**BcDNA:AT13539, AT13539p, Drosophila melanogaster**

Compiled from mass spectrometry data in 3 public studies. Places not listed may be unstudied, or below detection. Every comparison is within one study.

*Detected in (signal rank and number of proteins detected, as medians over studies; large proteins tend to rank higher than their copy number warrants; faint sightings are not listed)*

• S2R+ cells  no. 2400 of 4200 (1 study)
• testis  no. 3400 of 5700 (1 study)
• prepupa  no. 3900 of 6900 (1 study)